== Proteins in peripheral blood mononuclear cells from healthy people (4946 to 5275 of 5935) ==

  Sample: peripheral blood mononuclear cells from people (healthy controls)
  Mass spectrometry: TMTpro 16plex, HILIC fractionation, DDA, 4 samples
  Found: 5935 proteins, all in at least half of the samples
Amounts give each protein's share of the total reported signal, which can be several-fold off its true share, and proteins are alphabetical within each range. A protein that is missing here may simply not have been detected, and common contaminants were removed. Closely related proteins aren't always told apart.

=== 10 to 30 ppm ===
Gene	Accession
AACS	Q86V21
ACTR8	Q9H981
ADGRG1	Q9Y653
AGPAT1	Q99943
AKAP12	Q02952
AKAP7	Q9P0M2
ANAPC4	Q9UJX5
ANKRD28	O15084
APOBEC3A	P31941
ARK2N	Q96B23
ATG2B	Q96BY7
ATP1B1	P05026
B3GLCT	Q6Y288
BACH2	Q9BYV9
BET1	O15155
BLTP2	Q14667
BORCS8	Q96FH0
BPNT2	Q9NX62
BRAF	P15056
BRD1	O95696
BTD	P43251
BTN3A1	O00481
C16orf54	Q6UWD8
C4BPA	P04003
C5AR1	P21730
C8orf82	Q6P1X6
CARD6	Q9BX69
CCDC137	Q6PK04
CCDC59	Q9P031
CCNH	P51946
CCNT1	O60563
CCPG1	Q9ULG6
CD151	P48509
CD37	P11049
CD53	P19397
CD82	P27701
CDC123	O75794
CDKAL1	Q5VV42
CEBPA	P49715
CEBPG	P53567
CELF1	Q92879
CEP128	Q6ZU80
CEP131	Q9UPN4
CEP41	Q9BYV8
CEP89	Q96ST8
CERS5/CERS6	Q8N5B7
CHMP3	Q9Y3E7
CIAO2A	Q9H5X1
CLEC16A	Q2KHT3
COL3A1	P02461
COMMD1	Q8N668
COQ7	Q99807
CPTP	Q5TA50
CR2	P20023
CRELD2	Q6UXH1
CTDSP1	Q9GZU7
CTNNA1	P35221
CXorf38	Q8TB03
CYBRD1	Q53TN4
DENND11	A4D1U4
DERL2	Q9GZP9
DHTKD1	Q96HY7
DIPK2A	Q8NDZ4
DMD	P11532
DNAJC19	Q96DA6
DNMT3A	Q9Y6K1
DOCK7	Q96N67
DPH6	Q7L8W6
DPY19L1	Q2PZI1
DUS3L	Q96G46
EIF6	P56537
ELP5	Q8TE02
ELP6	Q0PNE2
ERICH1	Q86X53
ETV6	P41212
EVPL	Q92817
EXOC6B	Q9Y2D4
FAM133B/FAM133A	Q5BKY9
FAR1	Q8WVX9
FBXL20	Q96IG2
FDFT1	P37268
FNIP1	Q8TF40
FUCA2	Q9BTY2
GALNS	P34059
GAPT	Q8N292
GATB	O75879
GATD1	Q8NB37
GBA2	Q9HCG7
GNG10/DNAJC25	P50151
GPR107	Q5VW38
GSAP	A4D1B5
GSPT2	Q8IYD1
GTF3A	Q92664
HDAC4	P56524
HINT3	Q9NQE9
HMCES	Q96FZ2
HOMEZ	Q8IX15
HPCAL4/VSNL1	Q9UM19
HPS3	Q969F9
IER3IP1	Q9Y5U9
IGHG2	P01859
IGHV3-7	P01780
IGLV1-51	P01701
IGSF6	O95976
IL10RB	Q08334
IL1RN	P18510
IMPA2	O14732
INO80	Q9ULG1
IP6K1	Q92551
ISCA1	Q9BUE6
KANSL1	Q7Z3B3
KAT5	Q92993
KHDC4	Q7Z7F0
KHNYN	O15037
KIAA0319L	A0A8V8TKM4
KLHDC4	Q8TBB5
KMO	O15229
LAT2	Q9GZY6
LDLRAP1	Q5SW96
LENG1	Q96BZ8
LETMD1	Q6P1Q0
LLPH	Q9BRT6
MAP1A	P78559
MAPKAP1	Q9BPZ7
MCAT	Q8IVS2
MED24	O75448
MED27	Q6P2C8
MED30	Q96HR3
MKRN2	Q9H000
MLLT1	Q03111
MMAB	Q96EY8
MOCS3	O95396
MRPL17	Q9NRX2
MRPL20	Q9BYC9
MSL2	Q9HCI7
MSTO1	Q9BUK6
MTO1	Q9Y2Z2
MZB1	Q8WU39
NAGPA	Q9UK23
NCAPG	Q9BPX3
NCKIPSD	Q9NZQ3
NID2	Q14112
NKAP	Q8N5F7
NPC1	O15118
NSL1	Q96IY1
OFD1	O75665
P2RX4	Q99571
P3H1/P3H2	Q32P28
PAAF1	Q9BRP4
PARL	Q9H300
PFKFB3	Q16875
PIEZO1	Q92508
PIGG	Q5H8A4
PLEKHF1	Q96S99
PMF1	Q6P1K2
POLD4	Q9HCU8
POLR3B	Q9NW08
POLR3E	Q9NVU0
PPP4R3B	Q5MIZ7
PRAF2	O60831
PRAG1	Q86YV5
PREPL	Q4J6C6
PRKX/PRKY	P51817
PYCR2	Q96C36
QTRT2	Q9H974
RAB11FIP3/RAB11FIP4	O75154
RAB11FIP5	Q9BXF6
RABL2A/RABL2B	Q9UBK7
RAD1	O60671
RAD17	O75943
RANBP10	Q6VN20
RBM45	Q8IUH3
RBM47	A0AV96
RCC1L	Q96I51
REXO4	Q9GZR2
RFXANK	O14593
RHOT1	Q8IXI2
RIPOR1	Q6ZS17
RNF169	Q8NCN4
RNF185	Q96GF1
RNF2	Q99496
RNF220	Q5VTB9
RPAP1	Q9BWH6
RPS27L	Q71UM5
RPS6KB2	Q9UBS0
RSBN1	Q5VWQ0
SCAMP4	Q969E2
SENP1	Q9P0U3
SEPHS2	Q99611
SIAE	Q9HAT2
SLC30A7	Q8NEW0
SLC35B2	Q8TB61
SLC38A1	Q9H2H9
SLC8A1	P32418
SMAD9/SMAD1	O15198
SMG6	Q86US8
SNRK	Q9NRH2
SNUPN	O95149
SNX8	Q9Y5X2
SORBS3	O60504
SOWAHD	A6NJG2
SP2	Q02086
SPTA1	P02549
SSH2	Q76I76
STARD3	Q14849
STARD7	Q9NQZ5
STEAP4	Q687X5
STON2	Q8WXE9
STX16	O14662
SUSD1	Q6UWL2
SVIP	Q8NHG7
TAOK2	Q9UL54
TBC1D24	Q9ULP9
TBL1X/TBL1Y	O60907
TDG	Q13569
TDP2	O95551
TDRD3	Q9H7E2
TFB1M	Q8WVM0
TGFBR2	P37173
TIAM1	Q13009
TIMM10	P62072
TIMM10B	Q9Y5J6
TJAP1	Q5JTD0
TLR6	Q9Y2C9
TLR7	Q9NYK1
TMED3	Q9Y3Q3
TMEM201	Q5SNT2
TMEM223	A0PJW6
TMEM41A	Q96HV5
TMEM41B	Q5BJD5
TMEM68	Q96MH6
TMEM9	Q9P0T7
TMLHE	Q9NVH6
TNFRSF13C	Q96RJ3
TNRC6B	Q9UPQ9
TOP3B	O95985
TOR3A	Q9H497
TPCN1	Q9ULQ1
TRAF5	O00463
TRAFD1	O14545
TRAPPC1	Q9Y5R8
TRIM14	Q14142
TRIO	O75962
TRIOBP	Q9H2D6
TRMT2A	Q8IZ69
TSPAN9	O75954
TTC9	Q92623
TTC9C	Q8N5M4
TTN	Q8WZ42
TUBB4A	P04350
UBAC2	Q8NBM4
UBQLN2	Q9UHD9
UCK1/UCK2	Q9HA47
USF2	Q15853
USP34	Q70CQ2
UTP11	Q9Y3A2
VAMP4	O75379
VEZF1/MAZ	Q14119
VHL	P40337
VMAC	Q2NL98
VTI1B	Q9UEU0
WDR4	P57081
WDR55	Q9H6Y2
WDR6	Q9NNW5
WDR74	Q6RFH5
WDSUB1	Q8N9V3
XXYLT1	Q8NBI6
YTHDF1	Q9BYJ9
ZC3H7B	Q9UGR2
ZDHHC5	Q9C0B5
ZER1	Q7Z7L7
ZNF276	Q8N554
ZNF574	Q6ZN55
ZNF730	Q6ZMV8

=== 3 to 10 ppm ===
Gene	Protein id
ACOT11	Q8WXI4
APBA2	Q99767
APOBEC3D	Q96AK3
ASPM	Q8IZT6
ATL2	Q8NHH9
AZI2	Q9H6S1
C2orf88	Q9BSF0
CARHSP1	Q9Y2V2
CARMIL1	Q5VZK9
CCDC168	Q8NDH2
CHCHD2/CHCHD2P9	Q9Y6H1
CLMN	Q96JQ2
COL6A6	A6NMZ7
DAG1	Q14118
DCAF11	Q8TEB1
DCP2	Q8IU60
DNASE1L1	P49184
EIF1AD	Q8N9N8
ELL	P55199
ERI1	Q8IV48
ESF1	Q9H501
GATC	O43716
GDAP1	A0A6Q8PGQ9
GTF3C2	Q8WUA4
GUF1	Q8N442
HDAC7	Q8WUI4
IRF4	Q15306
ITPRID2	P28290
KIF21A	Q7Z4S6
KIF3B/KIF3C	O15066
LSM8	O95777
LUC7L	Q9NQ29
MAP3K7	O43318
MINK1	Q8N4C8
MRFAP1	Q9Y605
MTPAP	Q9NVV4
NUDT16L1	Q9BRJ7
PFKFB4	Q16877
PHACTR4	Q8IZ21
PHF20L1	A8MW92
POLR2M	P0CAP2
PRIM1	P49642
RHBDD1	Q8TEB9
SLC25A19	Q9HC21
SLFN14	P0C7P3
SMIM7	Q9BQ49
STAP1	Q9ULZ2
TADA2B	Q86TJ2
TDRKH	Q9Y2W6
TMOD2	Q9NZR1
TMUB1	Q9BVT8
TPST2	O60704
VMP1	Q96GC9
ZBP1	Q9H171
ZFYVE1	Q9HBF4
ZNF131	P52739